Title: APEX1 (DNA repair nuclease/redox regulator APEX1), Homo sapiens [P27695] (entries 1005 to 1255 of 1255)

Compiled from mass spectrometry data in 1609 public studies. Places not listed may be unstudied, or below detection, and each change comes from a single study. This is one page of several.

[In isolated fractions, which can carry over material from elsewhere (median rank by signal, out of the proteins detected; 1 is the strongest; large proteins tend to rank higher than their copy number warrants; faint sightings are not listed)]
HCT116 cells, cytoplasm [no. 420 of 3000 (2 studies, 410 to 420)]
liver, low-speed pellet [no. 460 of 3600 (1 study)]
WI-26 fibroblasts, culture medium [no. 350 of 2000 (1 study)]
1411H cells, culture medium [no. 250 of 990 (1 study)]
HT-29 cells, culture medium [no. 390 of 2200 (1 study)]
pancreatic cancer cell lines, culture medium [no. 460 of 2900 (2 studies, 400 to 520)]
COLO 205 cells, culture medium [no. 400 of 2200 (1 study)]
HEK293F cells, nucleus [no. 620 of 5100 (1 study)]
Huh7 cells, polysomes [no. 270 of 990 (1 study)]
cancer-associated fibroblasts, culture medium [no. 560 of 4100 (1 study)]
HEK293T cells, lysosomes [no. 460 of 2700 (1 study)]
A549 cells, early endosomes (Homo sapiens with Influenza A virus) [no. 760 of 7400 (1 study)]
myotubes, culture medium [no. 450 of 2500 (1 study)]
MM.1S cells, cell surface [no. 480 of 2900 (1 study)]
MCF7 cells, nucleus [no. 280 of 980 (1 study)]
KM12L4a cells, culture medium [no. 480 of 2700 (1 study)]
kidney organoids, extracellular matrix [no. 560 of 3500 (1 study)]
ASC52telo cells, extracellular vesicles [no. 590 of 3700 (1 study)]
keratinocytes, culture medium [no. 360 of 1400 (2 studies, 310 to 410)]
HEK293 cells, cytosol [no. 570 of 3500 (1 study)]
HBEC34-KT cells, culture medium [no. 700 of 5000 (1 study)]
PANC-1 cells, culture medium [no. 460 of 2200 (2 studies, 420 to 500)]
SUIT-2 cells, culture medium [no. 430 of 1900 (1 study)]
iPSC-derived astrocytes, culture medium [no. 570 of 3100 (1 study)]
aorta, heparin cation exchange peak [no. 450 of 1900 (1 study)]
KG-1a cells, SMA-resistant membranes [no. 540 of 2700 (1 study)]
MIA PaCa-2 cells, membranes [no. 500 of 2300 (1 study)]
AMO-1 cells, cell surface [no. 570 of 2800 (2 studies, 380 to 760)]
dental pulp stem cells, culture medium [no. 520 of 2300 (1 study)]
NBL-S cells, plasma membrane [no. 780 of 4800 (1 study)]
U2OS cells, mitochondria-enriched membranes [no. 700 of 3900 (1 study)]
HCC4018 cells, culture medium [no. 430 of 1500 (1 study)]
neuroblastoma xenograft, plasma membrane [no. 760 of 4300 (1 study)]
PNT2 cells, membranes [no. 640 of 3000 (1 study)]
K562 cells, NP-40-soluble fraction [no. 860 of 5400 (1 study)]
MIA PaCa-2 cells, culture medium [no. 600 of 2600 (2 studies, 490 to 710)]
MOLM-14 cells, extracellular vesicles [no. 630 of 2800 (1 study)]
MCF7 cells, extracellular vesicles [no. 610 of 2600 (1 study)]
IMR-90 cells, soluble fraction [no. 1000 of 7100 (1 study)]
BV-173 cells, cell surface [no. 610 of 2500 (1 study)]
HCT116 cells, membranes [no. 680 of 3100 (2 studies, 340 to 1000)]
NCI-H358 tumoroids, extracellular matrix extract [no. 610 of 2500 (1 study)]
MDA-MB-231 cells, membranes [no. 810 of 4300 (1 study)]
MIA PaCa-2 cells, soluble fraction [no. 560 of 2000 (1 study)]
HEK293 cells, mitochondria [no. 1000 of 6900 (3 studies, 900 to 1200)]
BLaER1 cells, chromatin [no. 870 of 4800 (1 study)]
HEK293F cells, microsomes [no. 760 of 3500 (1 study)]
apoptotic bodies, extracellular vesicles [no. 630 of 2200 (1 study)]
retina, RIPA buffer extract [no. 910 of 4600 (1 study)]
retina, lysis buffer extract [no. 890 of 4400 (1 study)]
rhabdomyosarcoma cells, membranes [no. 910 of 4500 (1 study)]
pancreatic stellate cells, culture medium [no. 630 of 2100 (1 study)]
NLF cells, plasma membrane [no. 920 of 4300 (1 study)]
HEK293 cells, chromatin [no. 960 of 4500 (1 study)]
Jurkat cells, extracellular vesicles [no. 920 of 4100 (2 studies, 680 to 1200)]
induced pluripotent stem cells, mitochondria-enriched membranes [no. 930 of 3300 (1 study)]
HEK293T cells, microsomes [no. 1300 of 6400 (1 study)]
iPSC-derived motor neurons, synaptosomes [no. 970 of 3300 (1 study)]
SK-N-BE(2)-C cells, plasma membrane [no. 1200 of 4900 (1 study)]
RPE1 cells, chromatin [no. 1200 of 4600 (1 study)]
vascular smooth muscle cells, extracellular vesicles [no. 1100 of 3900 (1 study)]
Huh7 cells, nucleus [no. 1200 of 4200 (1 study)]
angular gyrus, sarkosyl-insoluble fraction [no. 1200 of 4000 (1 study)]
SH-SY5Y cells, plasma membrane [no. 1300 of 4600 (1 study)]
A549 cells, late endosomes (Homo sapiens with Influenza A virus) [no. 1600 of 7200 (1 study)]
spinal cord, synaptoneurosomes [no. 1500 of 5500 (1 study)]
NB-EBC1 cells, plasma membrane [no. 1400 of 5000 (1 study)]
Huh7 cells, cytoplasm [no. 1600 of 5700 (1 study)]
fibroblasts, cytosol [no. 1600 of 6100 (1 study)]
metastatic melanoma tissue, extracellular vesicles [no. 1700 of 6000 (1 study)]
fibroblasts, cytosol (Homo sapiens with Murine respirovirus) [no. 1700 of 5900 (1 study)]
fibroblasts, organelles [no. 1900 of 6700 (1 study)]
fibroblasts, organelles (Homo sapiens with Murine respirovirus) [no. 2000 of 6700 (1 study)]

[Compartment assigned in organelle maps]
nucleus [U2OS cells, NCI-H1568 cells, NCI-H1975 cells, NCI-H2009 cells, THP-1 cells, HCT116 cells, CFBE41o- cells]

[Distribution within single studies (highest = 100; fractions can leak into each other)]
Kupffer cells 100, liver sinusoidal endothelial cells 73, hepatocytes 42, hepatic stellate cells 34
induced pluripotent stem cells 100, RKO cells 79, HT-29 cells 53
ME-1 cells 100, OCI-AML5 cells 100, MV4-11 cells 85, OCI-AML2 cells 85, down to SET-2 cells 29
NALM-16 cells 100, MHH-CALL-4 cells 86, TMD5 cells 83, COG-LL-355h cells 80, down to P12-ICHIKAWA cells 40
COR-L24 cells 100, TT cells 54, SU.86.86 cells 38, KYSE-270 cells 26
cerebral cortex 100, medial ganglionic eminence 76, lateral ganglionic eminence 75, dorsal subventricular zone 63, down to spinal cord 24
stromal vascular fraction 100, adipocytes 46, white adipose tissue 43
HuH-1 cells 100, HepG2 cells 80, Hep3B cells 63, HLE cells 58, down to SNU-387 cells 21
NCI-H2030 cells 100, SK-MEL-2 cells 53, MCF7 cells 33, LPS141 cells 31, down to A431 cells 15
SW1990 cells 100, HPAC cells 57, Panc 10.05 cells 31, MIA PaCa-2 cells 31, down to AsPC-1 cells 28
HepG2 cells 100, A549 cells 70, LNCaP cells 40, GAMG cells 23, down to MCF7 cells 6
HuH-1 cells 100, HepG2 cells 79, Hep3B cells 63, HLE cells 57, down to SNU-387 cells 20
GIN8 cells 100, GIN28 cells 98, astrocytes 88, GIN31 cells 39
astrocytes membranes 100, GIN28 cells membranes 82, GIN8 cells membranes 77, GIN31 cells membranes 45
CaOV3 cells 100, KURAMOCHI cells 99, IGROV1 cells 92, NIH:OVCAR-3 cells 82, down to ES-2 cells 47
gastric tumor tissue immune cells 100, gastric tumor tissue 76, gastric tumor stroma 36
fractions of neural stem cells: nucleus 100, whole 46, cytosol 35
fractions of HEK293T cells: microsomes 100, whole 97, REEP5-positive ER membrane vesicles 48
fractions of HEK293T cells: whole 100, microsomes 87, SEC61b-positive ER membrane vesicles 35
fractions of aorta: heparin cation exchange peak 100, whole extract 27, anion exchange late peak 11

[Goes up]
SARS-CoV-2 infection (24 h) vs mock — human Calu-3 cells — 1.7× (n=3)
colon tumour vs non-tumour mucosa — extracellular vesicles isolated from the interstitium of human colon tissue — 1.9× (n=10)
heat shock vs control — crude chromatin fraction of human HEK293 cells — 1.6× (n=3)
heat shock followed by recovery vs control — crude chromatin fraction of human HEK293 cells — 1.5× (n=3)
HNF4A DNA-binding domain deletion vs wild type, at day 9 — hepatic progenitor cells (day 9 of differentiation) derived from human embryonic stem cells — 1.6× (n=4)
day 12 vs day 0 of neuronal differentiation — H9 human embryonic stem cells differentiating into induced neurons by NGN2 induction — 1.3× (n=2)
aneurysm tissue without thrombus vs control aorta — infrarenal abdominal aorta tissue from human adults — 1.9× (n=5)
JC polyomavirus infection (day 14) vs mock infection — small extracellular vesicles from the supernatant of human iPSC-derived astrocytes — 1.8× (n=4)
JC polyomavirus infection (day 21) vs mock infection — small extracellular vesicles from the supernatant of human iPSC-derived astrocytes — 3.6× (n=4)
JC polyomavirus infection (day 28) vs mock infection — small extracellular vesicles from the supernatant of human iPSC-derived astrocytes — 4.5× (n=4)
TNFα and IL-1β stimulation (14 days) vs unstimulated — small extracellular vesicles from the supernatant of human iPSC-derived astrocytes — 3× (n=5)
day 3 vs day 0 of doxycycline-induced NGN3 differentiation — human NGN3-inducible iPSC-derived neurons (NGN3m line) differentiated in culture — 1.8× (n=3)
TGF-β1 (48 h) vs untreated — culture medium of human kidney PDGFRβ+ mesenchymal cells — 1.4× (n=3)
LNCaP prostate cancer cells vs benign RWPE-1 cells, both in MEM — human LNCaP prostate cancer cells vs human RWPE-1 benign prostate epithelial cells — 1.8× (n=3)
lung adenocarcinoma vs matched adjacent normal lung — surgically resected lung tissue from lung adenocarcinoma patients — 1.7× (n=22)
pancreatoblastoma vs normal — formalin-fixed paraffin-embedded pancreas tissue from people — 2.3× (n=9)
5 uM brequinar (7 days) vs DMSO — human PaTu-8902 pancreatic cancer cells — 1.7× (n=3)
synovial sarcoma vs undifferentiated pleomorphic sarcoma — formalin-fixed paraffin-embedded soft tissue sarcoma tumours from patients — 1.6× (n=8)
primary ciliary dyskinesia vs cystic fibrosis before therapy — sputum of adults and adolescents — 1.9× (n=29)
semantic dementia vs non-demented controls — laser-microdissected grey matter of temporal cortex from human post-mortem brain — 2× (n=22)
early-onset Alzheimer's disease vs age-matched cognitively unimpaired younger controls — post-mortem middle temporal lobe grey matter from human donors — 1.6× (n=11)
hypospermatogenesis vs obstructive azoospermia with normal spermatogenesis — formalin-fixed paraffin-embedded testis biopsies from men with azoospermia — 1.7× (n=9)
Sertoli cell only syndrome vs obstructive azoospermia with normal spermatogenesis — formalin-fixed paraffin-embedded testis biopsies from men with azoospermia — 2.5× (n=9)
H2O2 (60 min) vs untreated — chromatin fraction of human U2OS cells — 2× (n=4)
fibroid vs myometrium — uterine fibroid tissue from women undergoing surgery vs uterine myometrium tissue from women undergoing surgery for uterine fibroids — 1.4× (n=39)

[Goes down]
long-term zinc treatment vs untreated — human 22Rv1 prostate cancer cells — 1.6× (n=3)
term vs second trimester gestation — extracellular vesicles isolated from human amniotic fluid — 3.5× (n=6)
EBV infection (2 days) vs uninfected — primary B cells isolated from human peripheral blood and cultured — 1.5× (n=3)
EBV infection (4 days) vs uninfected — primary B cells isolated from human peripheral blood and cultured — 2.5× (n=3)
EBV infection (7 days) vs uninfected — primary B cells isolated from human peripheral blood and cultured — 2.8× (n=3)
EBV infection (14 days) vs uninfected — primary B cells isolated from human peripheral blood and cultured — 3.1× (n=3)
EBV infection (28 days) vs uninfected — primary B cells isolated from human peripheral blood and cultured — 3.3× (n=3)
COVID-19 patients vs healthy controls — high-abundance-protein-depleted serum from adult humans — 1.8× (n=7)
96 h after BCR stimulation vs before stimulation — primary chronic lymphocytic leukemia B cells from peripheral blood of patients, cultured ex vivo — 1.9× (n=6)
cortical organoids (BrainPhys medium) vs undifferentiated iPSCs — 10-week cortical organoids differentiated from human induced pluripotent stem cells vs human induced pluripotent stem cells (UCLiOO017-A-1 line) — 1.6× (n=3)
STM METTL3 inhibitor vs DMSO — cultured human cells — 1.3× (n=4)
60 days of differentiation vs undifferentiated stem cells — human neocortex-derived neuroepithelial stem cell cultures — 1.7× (n=3)
90 days of differentiation vs undifferentiated stem cells — human neocortex-derived neuroepithelial stem cell cultures — 1.7× (n=3)
Httex1 72Q vs Httex1 16Q — urea-soluble insoluble fraction of human HEK293 cells transfected with huntingtin exon 1 constructs — 2.1× (n=3)
LYSET knockout vs wild type — lysosomes purified from human HEK293T cells — 1.9× (n=3)
day 12 of hepatogenic differentiation vs day 0 undifferentiated — human induced pluripotent stem cells undergoing hepatogenic differentiation — 1.6× (n=4)
day 12 of HC3X differentiation vs day 0 undifferentiated — human induced pluripotent stem cells undergoing hepatogenic differentiation — 2.1× (n=4)
day 20 of HC3X differentiation vs day 0 undifferentiated — human induced pluripotent stem cells undergoing hepatogenic differentiation — 2.4× (n=4)
MG132 (from 2 h after infection) vs no MG132, in vaccinia virus infection at 12 h — human HFFF-TERT fibroblasts — 1.3× (n=3)
Torin2 (24 h) vs DMSO — human HMC3 microglial cells — 1.6× (n=3)
50 µM mitragynine (24 h) vs DMSO vehicle — human HT-29 colorectal adenocarcinoma cells — 1.8× (n=5)
ionizing radiation-induced senescence vs proliferating cells — human hTERT RPE-1 retinal pigment epithelial cells — 1.7× (n=4)
Ngn2-induced neurons (18 days) vs hiPSCs — human hiPSC-derived Ngn2-induced neurons vs human hiPSCs — 2.3× (n=2)
day 2 vs day 0 of neuronal differentiation — H9 human embryonic stem cells differentiating into induced neurons by NGN2 induction — 1.4× (n=2)
day 40 neurons vs undifferentiated iPSCs — human iPSC-derived NGN2-induced glial-free excitatory neurons (igNeurons) differentiated from iPSCs — 3.8× (n=3)
day 14 of neuronal induction vs undifferentiated iPSCs — human iPSC-derived cells carrying doxycycline-inducible NGN2, cultured feeder-free — 1.7× (n=3)
day 60 vs day 5 of maturation, wild type — human iPSC-derived cardiomyocytes — 2.6× (n=3)
day 60 vs day 5 of maturation, cTnC D65A mutant — human iPSC-derived cardiomyocytes — 2.8× (n=3)
day 5 vs day 3 of doxycycline-induced NGN3 differentiation — human NGN3-inducible iPSC-derived neurons (NGN3m line) differentiated in culture — 2.3× (n=3)
day 4 of differentiation vs day 0 iPSCs — human Ff-I01 iPSCs differentiated into hepatocyte-like cells in 2D culture — 1.4× (n=2)
day 7 of differentiation vs day 0 iPSCs — human Ff-I01 iPSCs differentiated into hepatocyte-like cells in 2D culture — 1.9× (n=3)
day 9 of differentiation vs day 0 iPSCs — human Ff-I01 iPSCs differentiated into hepatocyte-like cells in 2D culture — 1.9× (n=3)
day 11 of differentiation vs day 0 iPSCs — human Ff-I01 iPSCs differentiated into hepatocyte-like cells in 2D culture — 1.7× (n=3); this study has 3 more such comparisons
ATP6V1E1 knockdown vs non-targeting control — lysosomes isolated by Lyso-IP from human K562 CRISPRi cells (total lysosomal extract) — 2.1× (n=3)
imatinib-resistant ImR vs parental K562, both drug-free — human K562 chronic myeloid leukemia cells and their imatinib-resistant derivative ImR — 1.4× (n=4)
differentiation day 4 (96 h) vs proliferating myoblasts (day -1) — immortalized human KM155C25 skeletal muscle satellite cells — 1.4× (n=3)
RUNX1 depletion vs control — RNA-crosslinked protein interphase (OOPS) from human KU812 cells — 1.5× (n=3)
fibrotic uninvolved airways vs non-fibrotic control airways — airway cells laser-microdissected from human lung tissue sections — 2× (n=6)
fibrotic honeycomb airways vs non-fibrotic control airways — airway cells laser-microdissected from human lung tissue sections — 2.2× (n=6)
M1 macrophages vs monocytes — monocyte-derived myeloid cells from healthy human blood donors vs monocytes from healthy human blood donors — 2.3× (n=3)
M2 macrophages vs monocytes — monocyte-derived myeloid cells from healthy human blood donors vs monocytes from healthy human blood donors — 2.2× (n=3)
palbociclib (7 days) vs DMSO, in serum-containing medium — human MDA-MB-231 breast cancer cells — 1.6× (n=2)
palbociclib (7 days) vs DMSO, serum-free medium for the last 24 h — human MDA-MB-231 breast cancer cells — 1.3× (n=3)
WEHI-092 (6 h) vs DMSO — human MDA-MB-231 breast cancer cells — 1.5× (n=5)
CPYPP (10 µM, 24 h) vs untreated — human MDA-MB-435 cells — 1.7× (n=2)
formalin-fixed paraffin-embedded vs fresh frozen preservation — WHO grade I meningioma tumour tissue from patients — 2.2× (n=8)
long-term zinc treatment vs untreated — human PC-3 prostate cancer cells — 1.5× (n=3)
PC3 prostate cancer cells vs benign RWPE-1 cells, both in MEM — human PC3 prostate cancer cells vs human RWPE-1 benign prostate epithelial cells — 1.7× (n=3)
day 18 vs day 0 of neuronal induction, 3D culture — human ReNcell neural stem cells differentiated into neurons — 1.5× (n=2)
palbociclib 6 days vs 2 days — human RPE1 cells arrested in G1 with palbociclib — 1.3× (n=3)
palbociclib alone (enlarged) vs palbociclib plus Torin1 for 6 days — human RPE1 cells arrested in G1 with palbociclib — 1.6× (n=3)
enlarged cells vs contact-inhibited cells, both in palbociclib for 6 days — human RPE1 cells arrested in G1 with palbociclib — 1.6× (n=3)
FLCN knockout vs FLCN wild-type — human RPTEC/TERT1 renal proximal tubular epithelial cells — 1.5× (n=3)
2 days after wounding vs 1 day after wounding — full-thickness skin biopsies from leg wounds of healthy older adults — 1.5× (n=14)
7 days after wounding vs 1 day after wounding — full-thickness skin biopsies from leg wounds of healthy older adults — 1.4× (n=14)
oxaliplatin vs untreated, both with OGT knockdown — human SW620 colorectal cancer cells — 1.7× (n=3)
M1 polarisation (IFN-γ and LPS) vs unpolarised M0 — serum-free conditioned medium from PMA-differentiated human THP-1 macrophages — 1.8× (n=3)
2% DMSO vs N2B27 medium without DMSO — human naive pluripotent stem cells differentiated in 2D culture toward trophectoderm — 1.5×
squamous cell carcinoma vs basal cell carcinoma — tumour interstitial fluid from human skin tumour biopsies — 2.9× (n=7)

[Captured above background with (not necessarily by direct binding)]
nanoparticle set A enrichment vs no nanoparticles — human cerebrospinal fluid peptides in the flow-through of mixed-mode anion exchange glycopeptide enrichment — 11× (n=2)
nanoparticle set B enrichment vs no nanoparticles — human cerebrospinal fluid peptides in the flow-through of mixed-mode anion exchange glycopeptide enrichment — 4.9× (n=2)
1 µM EdU vs no EdU — EdU-labelled chromatin pull-downs from human cultured cells — quantified only in 1 µM EdU (n=3)
50 µM EdU vs no EdU — EdU-labelled chromatin pull-downs from human cultured cells — quantified only in 50 µM EdU (n=3)
modified AMANZI A RNA pull-down vs sense control RNA pull-down — RNA pull-downs from nuclear extract of human cultured cells — quantified only in AMANZI A modified (n=3)
unmodified AMANZI A RNA pull-down vs sense control RNA pull-down — RNA pull-downs from nuclear extract of human cultured cells — quantified only in AMANZI A unmodified (n=3)
PHB2-BirA*-Flag pull-down vs BirA*-Flag alone — streptavidin pull-downs from human cultured cells expressing BirA*-Flag fusions — 3.7× (n=3)
IQGAP3 promoter region 1 DNA pull-down vs control pull-down — biotinylated DNA pull-downs from nuclear extracts of human glioblastoma stem cells — 7.6× (n=2)
IQGAP3 promoter region 2 DNA pull-down vs control pull-down — biotinylated DNA pull-downs from nuclear extracts of human glioblastoma stem cells — 8.1× (n=2)
PARP10 pull-down vs control pull-down — His-PARP10 pull-downs from human HCT116 cell lysate — 2.1× (n=4)
RBM42-APEX2 pull-down vs parental control without APEX2, both etoposide-treated — streptavidin pull-downs of biotinylated nuclear proteins from human HCT116 cells — quantified only in RBM42-APEX2 etoposide (n=3)
EdU-biotin nascent DNA pull-down vs no biotin-azide control — nascent DNA iPOND pull-downs from human HCT116 cells — quantified only in untreated (n=3)
10 µM P4:30 probe vs DMSO without probe — streptavidin pull-downs of probe-labeled proteins from HEK293 cell lysate — 2.6× (n=4, technical repeats)
alkyne probe ABP816 pull-down vs DMSO — streptavidin pull-downs of probe-labelled HEK293 cell lysate — quantified only in Probe ABP816 (n=3)
RIPK2-miniTurbo pull-down vs GFP-miniTurbo, both DMSO — streptavidin pull-downs of miniTurbo proximity labelling in human Flp-In T-REx 293 cells — 2.1× (n=3)
AMP-Rlig1 pull-down vs bead control, unstressed cells — pull-downs with recombinant AMP-Rlig1 from lysates of human HEK293 Rlig1-knockout cells vs pull-downs with beads alone from lysates of human HEK293 Rlig1-knockout cells — 23× (n=3)
K57A-Rlig1 pull-down vs bead control, unstressed cells — pull-downs with recombinant K57A-Rlig1 from lysates of human HEK293 Rlig1-knockout cells vs pull-downs with beads alone from lysates of human HEK293 Rlig1-knockout cells — 5.8× (n=3)
ZBTB11-GFP pull-down vs GFP alone — anti-GFP chromatin pull-downs from human HEK293T cells with doxycycline-induced GFP-tagged protein — quantified only in ZBTB11-GFP (n=2)
ZBTB7A-GFP pull-down vs GFP alone — anti-GFP chromatin pull-downs from human HEK293T cells with doxycycline-induced GFP-tagged protein — quantified only in ZBTB7A-GFP (n=2)
nucleosome pull-down vs empty beads — streptavidin-bead pull-downs from human HEK293T cell lysate — 23× (n=3)
chromatosome (unmodified H1.2) pull-down vs empty beads — streptavidin-bead pull-downs from human HEK293T cell lysate — 14× (n=3)
EVI1 pull-down vs IgG control — anti-EVI1 RIME pull-downs from human HNT34 cells — quantified only in EVI1 pull-down (n=2)
EV RNA-tagged pull-down vs control, 3 h co-incubation — RNA-binding protein pull-downs from human Jurkat T cells co-incubated with EVs from RBE cells — 3.5× (n=3)
ERα-Flag BAR without doxycycline vs with doxycycline (ERα-Flag silenced) — anti-Flag BAR pull-downs from human MCF7-Tet-Off cells with inducible ERα-Flag — 2.7× (n=3)
ERα pull-down vs IgG, both DMSO-treated — RIME pull-downs from human MCF-7 cells — 2.3× (n=4)
ERα pull-down vs IgG, both dTRIM24-treated — RIME pull-downs from human MCF-7 cells — 2.7× (n=4)
anti-ER pull-down vs rabbit IgG, both DMSO-treated — RIME pull-downs from human MCF7 cells — 2.2× (n=4)
TLR7 probe vs IgG control — streptavidin pull-downs of cell-surface proximity-labelled human MEL562 melanoma cells — 29× (n=3)
poly(I:C) vs poly(C) — nucleic acid affinity pull-downs from lysates of human THP-1 cells — 490× (n=4)
EdU-labelled nascent chromatin capture vs no-EdU control — EdU-labelled nascent chromatin captured by iPOC from human U2OS cells — 6.5× (n=6)

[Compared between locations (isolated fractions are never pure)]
embryonal carcinoma cells vs foreskin fibroblasts — Homo sapiens — 1.6× higher (n=3)
late vs early endosomes, infected without amphotericin B — Homo sapiens A549 cells — 2.4× lower (n=3)
primary adipocytes vs stromal vascular fraction — Homo sapiens — 2.1× lower (n=7)
density fraction 4 (endo-lysosomal-enriched EVs) vs fraction 1 (plasma membrane-enriched EVs) — extracellular vesicles isolated by density gradient from postmortem brain tissue of individuals with Alzheimer's disease — 2× lower (n=8)
density fraction 8 vs fraction 1 — extracellular vesicles isolated by density gradient from postmortem brain tissue of individuals with Alzheimer's disease — 2.7× lower (n=5)
CD8+ T cells vs B cells — Homo sapiens — 1.5× lower (n=4)
isolated cerebral vessels vs bulk cortical tissue — cortical brain tissue of healthy adult humans — 4.8× lower (n=4)
cultured fibroblasts vs cultured keratinocytes — Homo sapiens — 1.7× higher (n=5)
supermeres vs extracellular vesicle pellet, 2D culture — conditioned medium of human DiFi colorectal cancer cells — 4.1× higher (n=3)
supermeres vs extracellular vesicle pellet, 3D culture — conditioned medium of human DiFi colorectal cancer cells — 3.1× higher (n=3)
embryonic stem cells vs foreskin fibroblasts — Homo sapiens — 1.6× higher (n=3)
epithelium overlying fibroblastic foci vs IPF alveoli — laser-capture microdissected formalin-fixed lung tissue from humans — 2.7× higher (n=11)
FOXJ1-positive vs FOXJ1-negative epithelium — laser-microdissected epithelial cells from human fallopian tube lesions and high-grade serous carcinoma — 1.8× lower (n=25)
fibroblastic foci vs IPF alveoli — laser-capture microdissected formalin-fixed lung tissue from humans — 2.9× higher (n=12)
fibroblasts vs iPSCs — Homo sapiens — 1.4× lower (n=3)
foreskin fibroblasts vs H9 embryonic stem cells — Homo sapiens — 1.4× lower (n=3)
nuclear vs cytoplasmic fraction, mock-infected — Homo sapiens foreskin fibroblasts — 7.8× lower (n=3)
tumor cell regions vs cancer-associated fibroblast regions — Homo sapiens — 2.1× higher (n=3)
HepG2 cells vs PH5CH hepatocytes — Homo sapiens — 2.3× higher (n=3)
HLE cells vs PH5CH hepatocytes — Homo sapiens — 1.5× higher (n=3)
HT-29 cells vs iPSCs — Homo sapiens — 1.9× lower (n=3)
Huh-7 Lunet hepatoma cells vs HEK293 cells — Homo sapiens — 1.7× higher (n=4)
hiPS cells vs HEK293 cells, both carrying inducible KRAB-dCas9 — Homo sapiens — 1.9× higher (n=3)
neurites vs somata, wild-type ZNF804A — Homo sapiens iPSC-derived cortical neurons — 1.8× lower (n=5)
KURAMOCHI vs OVSAHO cells — Homo sapiens — 1.6× higher (n=6)
CD44-negative GLAST-negative oligodendrocyte-like cells vs CD44-positive GLAST-positive astrocyte-like cells — sorted cells of the IDH1-mutant astrocytoma-derived line LGG275 after growth factor withdrawal — 1.7× higher (n=3)
liver sinusoidal endothelial cells vs hepatocytes — Homo sapiens — 1.8× higher (n=3)
MCF-7 vs HEK293 cells — Homo sapiens — 2.2× higher (n=3)
monocytes vs CD8+ T cells — Homo sapiens — 2.1× lower (n=4)
nucleus vs whole cell input — human neural stem cells — 2.1× higher (n=4)
nucleus vs cytosol — human neural stem cells — 2.7× higher (n=4)
regulatory T cells vs conventional CD4+ T cells — Homo sapiens — 1.5× lower (n=3)
SCC-25 cells vs HSC-6 cells — Homo sapiens — 3.1× higher (n=3)
fast-twitch vs slow-twitch fibers, before training — Homo sapiens skeletal muscle fibers — 2.5× lower (n=5)
skull vs pelvis — Homo sapiens — 1.6× lower (n=15)
skull vs vertebra — Homo sapiens — 1.6× lower (n=15)
tumor cell compartment vs stroma compartment, primary tumor — Homo sapiens — quantified only in Primary tumor (n=12)
spinal cord vs cerebral cortex — formalin-fixed paraffin-embedded mid-gestation human fetal brain tissue (14-16 gestational weeks) — 4.3× lower (n=6)
small membrane-bound remnants vs cell lysate — human SW480 colorectal cancer cells — quantified only in SW480 lysate (n=3)
large extracellular vesicles vs cell lysate — human SW620 colorectal cancer cells — 7.8× lower (n=3)
small membrane-bound remnants vs cell lysate — human SW620 colorectal cancer cells — 8.4× lower (n=3)
whole adipose tissue vs stromal vascular fraction — Homo sapiens — 2.1× lower (n=7)

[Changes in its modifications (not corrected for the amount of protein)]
K7 acetylation (P27695): KANSL2 knockout vs wild type — human JJN3 multiple myeloma cells — 1.5× higher (n=4)